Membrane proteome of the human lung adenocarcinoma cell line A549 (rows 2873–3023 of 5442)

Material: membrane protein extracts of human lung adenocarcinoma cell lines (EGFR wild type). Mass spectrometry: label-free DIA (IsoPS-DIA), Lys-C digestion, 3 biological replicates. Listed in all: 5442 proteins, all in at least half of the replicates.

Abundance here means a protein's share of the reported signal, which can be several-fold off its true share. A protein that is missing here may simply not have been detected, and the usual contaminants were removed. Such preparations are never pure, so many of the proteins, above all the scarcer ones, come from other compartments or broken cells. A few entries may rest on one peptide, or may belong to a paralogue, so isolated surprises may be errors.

2873. GFM2, Ribosome-releasing factor 2, mitochondrial  20 ppm, known location: mitochondrion
2874. NIT2, Omega-amidase NIT2  20 ppm, known location: cytoplasm
2875. DNM2, Dynamin-2  20 ppm, known location: cytoplasm and cytoskeleton
2876. DBNL, Drebrin-like protein  20 ppm, known location: cytoplasm and cytoskeleton
2877. SERPINE2, Glia-derived nexin  19 ppm, known location: secreted and extracellular space
2878. DHX29, ATP-dependent RNA helicase DHX29  19 ppm, known location: cytoplasm
2879. XRN2, 5'-3' exoribonuclease 2  19 ppm, known location: nucleus and nucleolus
2880. POMGNT2, Protein O-linked-mannose beta-1,4-N-acetylglucosaminyltransferase 2  19 ppm, known location: endoplasmic reticulum
2881. APOBEC3C, DNA dC->dU-editing enzyme APOBEC-3C  19 ppm, known location: nucleus and cytoplasm
2882. CAPZA1, F-actin-capping protein subunit alpha-1  19 ppm, known location: cytoplasm and cytoskeleton
2883. HBS1L, HBS1-like protein  19 ppm, known location: cytoplasm
2884. PRIM1, DNA primase small subunit  19 ppm
2885. MAP4, Microtubule-associated protein 4  19 ppm, known location: cytoplasm and cytoskeleton
2886. TOP2B, DNA topoisomerase 2-beta  19 ppm, known location: nucleus and nucleolus
2887. TVP23B, Golgi apparatus membrane protein TVP23 homolog B  19 ppm, known location: membrane
2888. FOXRED1, FAD-dependent oxidoreductase domain-containing protein 1  19 ppm, known location: mitochondrion
2889. ATP6V1B2, V-type proton ATPase subunit B, brain isoform  19 ppm, known location: apical cell membrane and melanosome
2890. NEDD8, Ubiquitin-like protein NEDD8  19 ppm, detected in 2 of 3, known location: nucleus
2891. GOLGA4, Golgin subfamily A member 4  19 ppm, known location: cytoplasm and Golgi
2892. GALNT5, Polypeptide N-acetylgalactosaminyltransferase 5  19 ppm, known location: Golgi
2893. TMF1, TATA element modulatory factor  19 ppm, known location: cytoplasm and nucleus
2894. DNM3, Dynamin-3  19 ppm, known location: cytoplasm and cytoskeleton
2895. TRIP11, Thyroid receptor-interacting protein 11  19 ppm, known location: Golgi and cytoplasm
2896. ABCD1, ATP-binding cassette sub-family D member 1  19 ppm, known location: peroxisome and mitochondrion
2897. NUP160, Nuclear pore complex protein Nup160  19 ppm, known location: nucleus and nuclear pore complex
2898. SGMS1, Phosphatidylcholine:ceramide cholinephosphotransferase 1  19 ppm, known location: Golgi
2899. MAT2B, Methionine adenosyltransferase 2 subunit beta  19 ppm
2900. VSIG1, V-set and immunoglobulin domain-containing protein 1  19 ppm, known location: membrane
2901. SMARCA1, SWI/SNF-related matrix-associated actin-dependent regulator of chromatin subfamily A member 1  19 ppm, known location: nucleus and chromosome
2902. SLC11A2, Natural resistance-associated macrophage protein 2  19 ppm, known location: early endosome membrane and apical cell membrane
2903. DCAF7, DDB1- and CUL4-associated factor 7  19 ppm, known location: cytoplasm and nucleus
2904. SNAP25, Synaptosomal-associated protein 25  19 ppm, known location: cytoplasm and perinuclear region
2905. PPP4R3A, Serine/threonine-protein phosphatase 4 regulatory subunit 3A  19 ppm, known location: cytoplasm and cytoskeleton
2906. COQ10B, Coenzyme Q-binding protein COQ10 homolog B, mitochondrial  19 ppm, known location: mitochondrion
2907. LYRM4, LYR motif-containing protein 4  19 ppm, known location: mitochondrion and nucleus
2908. SNRNP40, U5 small nuclear ribonucleoprotein 40 kDa protein  19 ppm, known location: nucleus
2909. ADRM1, Proteasomal ubiquitin receptor ADRM1  19 ppm, known location: cytoplasm and nucleus
2910. SRSF9, Serine/arginine-rich splicing factor 9  19 ppm, known location: nucleus
2911. TPP2, Tripeptidyl-peptidase 2  19 ppm, known location: cytoplasm and nucleus
2912. GNA15, Guanine nucleotide-binding protein subunit alpha-15  19 ppm
2913. MFSD6, Major facilitator superfamily domain-containing protein 6  19 ppm, known location: membrane
2914. VANGL1, Vang-like protein 1  19 ppm, known location: cell membrane
2915. UCHL5, Ubiquitin carboxyl-terminal hydrolase isozyme L5  19 ppm, known location: cytoplasm and nucleus
2916. MAP1LC3A, Microtubule-associated protein 1 light chain 3 alpha  19 ppm, known location: cytoplasmic vesicle and autophagosome membrane
2917. BTF3, Transcription factor BTF3  19 ppm, known location: cytoplasm and nucleus
2918. DCTN1, Dynactin subunit 1  19 ppm, known location: cytoplasm and cytoskeleton
2919. AQP11, Aquaporin-11  19 ppm, known location: endoplasmic reticulum and cytoplasmic vesicle membrane
2920. PRKAG1, 5'-AMP-activated protein kinase subunit gamma-1  19 ppm
2921. GNE, Bifunctional UDP-N-acetylglucosamine 2-epimerase/N-acetylmannosamine kinase  19 ppm, known location: cytoplasm and cytosol
2922. ARSB, Arylsulfatase B  19 ppm, known location: lysosome and cell surface
2923. LMBR1, Limb region 1 protein homolog  19 ppm, known location: membrane
2924. TPM1, Tropomyosin alpha-1 chain  19 ppm, known location: cytoplasm and cytoskeleton
2925. NUP153, Nuclear pore complex protein Nup153  19 ppm, known location: nucleus and nuclear pore complex
2926. ACVR1, Activin receptor type-1  19 ppm, known location: membrane
2927. NCBP1, Nuclear cap-binding protein subunit 1  19 ppm, known location: nucleus and cytoplasm
2928. PTPN9, Tyrosine-protein phosphatase non-receptor type 9  19 ppm, known location: cytoplasm
2929. IDH3G, Isocitrate dehydrogenase [NAD] subunit gamma, mitochondrial  19 ppm, known location: mitochondrion
2930. GM2A, Ganglioside GM2 activator  19 ppm, known location: lysosome
2931. ACAD8, Isobutyryl-CoA dehydrogenase, mitochondrial  19 ppm, known location: mitochondrion
2932. IFNAR1, Interferon alpha/beta receptor 1  19 ppm, known location: cell membrane and late endosome
2933. SRP68, Signal recognition particle subunit SRP68  19 ppm, known location: cytoplasm and nucleus
2934. LDLRAP1, Low density lipoprotein receptor adapter protein 1  19 ppm, known location: cytoplasm
2935. DDX54, ATP-dependent RNA helicase DDX54  19 ppm, known location: nucleus and nucleolus
2936. MBNL1, Muscleblind-like protein 1  19 ppm, known location: nucleus and cytoplasm
2937. C18orf32, UPF0729 protein C18orf32  19 ppm, known location: endoplasmic reticulum and lipid droplet
2938. ABCC5, ATP-binding cassette sub-family C member 5  19 ppm, known location: basolateral cell membrane and Golgi
2939. RMC1, Regulator of MON1-CCZ1 complex  19 ppm, known location: lysosome and late endosome membrane
2940. TRRAP, Transformation/transcription domain-associated protein  19 ppm, known location: nucleus
2941. WARS2, Tryptophan--tRNA ligase, mitochondrial  19 ppm, known location: mitochondrion
2942. FAM210B, Protein FAM210B, mitochondrial  19 ppm, known location: mitochondrion
2943. MVK, Mevalonate kinase  19 ppm, known location: cytoplasm and peroxisome
2944. TRMT61A, tRNA (adenine(58)-N(1))-methyltransferase catalytic subunit TRMT61A  19 ppm, known location: nucleus
2945. TMEM209, Transmembrane protein 209  19 ppm, known location: membrane and nucleus
2946. NKRF, NF-kappa-B-repressing factor  19 ppm, known location: nucleus and nucleolus
2947. TFB1M, Dimethyladenosine transferase 1, mitochondrial  18 ppm, known location: mitochondrion
2948. MRAS, Ras-related protein M-Ras  18 ppm, known location: cell membrane
2949. B2M, Beta-2-microglobulin  18 ppm, known location: secreted and cell surface
2950. TFB2M, Dimethyladenosine transferase 2, mitochondrial  18 ppm, known location: mitochondrion
2951. PMM2, Phosphomannomutase 2  18 ppm, known location: cytoplasm
2952. DHRS4L2, Dehydrogenase/reductase SDR family member 4-like 2  18 ppm, known location: secreted
2953. ACBD4, Acyl-CoA-binding domain-containing protein 4  18 ppm
2954. MECR, Enoyl-[acyl-carrier-protein] reductase, mitochondrial  18 ppm, known location: mitochondrion and cytoplasm
2955. ABCC10, ATP-binding cassette sub-family C member 10  18 ppm, known location: cell membrane and basolateral cell membrane
2956. PARN, Poly(A)-specific ribonuclease PARN  18 ppm, known location: nucleus and cytoplasm
2957. MSMO1, Methylsterol monooxygenase 1  18 ppm, known location: endoplasmic reticulum
2958. STAM2, Signal transducing adapter molecule 2  18 ppm, known location: cytoplasm and early endosome membrane
2959. TIAL1, Nucleolysin TIAR  18 ppm, known location: nucleus and cytoplasm
2960. NOP53, Ribosome biogenesis protein NOP53  18 ppm, known location: nucleus and nucleolus
2961. MEMO1, Protein MEMO1  18 ppm
2962. CSTB, Cystatin-B  18 ppm, known location: cytoplasm and nucleus
2963. COMMD4, COMM domain-containing protein 4  18 ppm, known location: cytoplasm and nucleus
2964. STC1, Stanniocalcin-1  18 ppm, known location: secreted
2965. NMT1, Glycylpeptide N-tetradecanoyltransferase 1  18 ppm, known location: cytoplasm and cytosol
2966. TMTC4, Protein O-mannosyl-transferase TMTC4  18 ppm, known location: membrane and endoplasmic reticulum
2967. NAXE, NAD(P)H-hydrate epimerase  18 ppm, known location: mitochondrion and secreted
2968. ARPC5L, Actin-related protein 2/3 complex subunit 5-like protein  18 ppm, known location: cytoplasm and cytoskeleton
2969. SGCB, Beta-sarcoglycan  18 ppm, known location: cell membrane and sarcolemma
2970. TWF2, Twinfilin-2  18 ppm, known location: cytoplasm and cytoskeleton
2971. MRPL17, Large ribosomal subunit protein bL17m  18 ppm, known location: mitochondrion
2972. CDC42EP1, Cdc42 effector protein 1  18 ppm, known location: endomembrane system and cytoplasm
2973. PTMA, Prothymosin alpha  18 ppm, known location: nucleus
2974. STK10, Serine/threonine-protein kinase 10  18 ppm, known location: cell membrane
2975. TRPM4, Transient receptor potential cation channel subfamily M member 4  18 ppm, known location: cell membrane and endoplasmic reticulum
2976. PLBD2, Putative phospholipase B-like 2  18 ppm, known location: lysosome
2977. SEC11C, Signal peptidase complex catalytic subunit SEC11C  18 ppm, known location: endoplasmic reticulum
2978. CDK9, Cyclin-dependent kinase 9  18 ppm, known location: nucleus and cytoplasm
2979. PIGB, GPI alpha-1,2-mannosyltransferase 3  18 ppm, known location: endoplasmic reticulum
2980. FAM216A, Protein FAM216A  18 ppm
2981. PACC1, Proton-activated chloride channel  18 ppm, known location: cell membrane
2982. MTERF3, Transcription termination factor 3, mitochondrial  18 ppm, known location: mitochondrion
2983. GPD1L, Glycerol-3-phosphate dehydrogenase 1-like protein  18 ppm, known location: cytoplasm
2984. NNMT, Nicotinamide N-methyltransferase  18 ppm, known location: cytoplasm
2985. MAP4K4, Mitogen-activated protein kinase kinase kinase kinase 4  18 ppm, known location: cytoplasm
2986. LSM2, U6 snRNA-associated Sm-like protein LSm2  18 ppm, known location: nucleus
2987. SNAP29, Synaptosomal-associated protein 29  18 ppm, known location: cytoplasm and Golgi
2988. VSNL1, Visinin-like protein 1  18 ppm
2989. ENAH, Protein enabled homolog  18 ppm, known location: cytoplasm and cytoskeleton
2990. PKP3, Plakophilin-3  18 ppm, known location: nucleus and cell junction
2991. TPST2, Protein-tyrosine sulfotransferase 2  18 ppm, known location: Golgi
2992. SEC13, Protein SEC13 homolog  18 ppm, known location: cytoplasmic vesicle and copii-coated vesicle membrane
2993. CLINT1, Clathrin interactor 1  18 ppm, known location: cytoplasm and perinuclear region
2994. KNSTRN, Small kinetochore-associated protein  18 ppm, known location: nucleus and chromosome
2995. PDXDC1, Pyridoxal-dependent decarboxylase domain-containing protein 1  18 ppm
2996. ACAD11, Acyl-CoA dehydrogenase family member 11  18 ppm, known location: peroxisome and mitochondrion
2997. EXOSC3, Exosome complex component RRP40  18 ppm, known location: cytoplasm and nucleus
2998. DCAF13, DDB1- and CUL4-associated factor 13  18 ppm, known location: nucleus and nucleolus
2999. PXMP2, Peroxisomal membrane protein 2  18 ppm, known location: peroxisome
3000. RPRD1B, Regulation of nuclear pre-mRNA domain-containing protein 1B  18 ppm, detected in 2 of 3, known location: nucleus
3001. SLC25A37, Mitoferrin-1  18 ppm, known location: mitochondrion
3002. CSNK1A1, Casein kinase I isoform alpha  18 ppm, known location: cytoplasm and cytoskeleton
3003. HTATSF1, 17S U2 SnRNP complex component HTATSF1  18 ppm, known location: nucleus and chromosome
3004. NAALADL2, Inactive N-acetylated-alpha-linked acidic dipeptidase-like protein 2  18 ppm, detected in 2 of 3, known location: membrane
3005. AFDN, Afadin  18 ppm, known location: cell junction and adherens junction
3006. RNF149, E3 ubiquitin-protein ligase RNF149  18 ppm, known location: membrane
3007. APOL2, Apolipoprotein L2  18 ppm, known location: cytoplasm
3008. EXOC6B, Exocyst complex component 6B  18 ppm
3009. FKBP3, Peptidyl-prolyl cis-trans isomerase FKBP3  18 ppm, known location: nucleus
3010. IPO8, Importin-8  18 ppm, known location: cytoplasm and nucleus
3011. ATXN10, Ataxin-10  18 ppm, known location: cytoplasm and perinuclear region
3012. ST14, Suppressor of tumorigenicity 14 protein  18 ppm, detected in 2 of 3, known location: membrane
3013. CSGALNACT2, Chondroitin sulfate N-acetylgalactosaminyltransferase 2  18 ppm, known location: Golgi
3014. ASGR1, Asialoglycoprotein receptor 1  18 ppm, known location: membrane and secreted
3015. GALNT6, Polypeptide N-acetylgalactosaminyltransferase 6  18 ppm, known location: Golgi
3016. WDR11, WD repeat-containing protein 11  18 ppm, known location: cytoplasm and cytoskeleton
3017. MGLL, Monoglyceride lipase  18 ppm, detected in 2 of 3, known location: cytoplasm and cytosol
3018. COPZ1, Coatomer subunit zeta-1  18 ppm, known location: cytoplasm and Golgi
3019. SSRP1, FACT complex subunit SSRP1  18 ppm, known location: nucleus and nucleolus
3020. EIF2A, Eukaryotic translation initiation factor 2A  18 ppm
3021. DNAJC22, DnaJ homolog subfamily C member 22  18 ppm, known location: membrane
3022. VRK1, Serine/threonine-protein kinase VRK1  18 ppm, known location: nucleus and cytoplasm
3023. MTREX, Exosome RNA helicase MTR4  18 ppm, known location: nucleus and nucleoplasm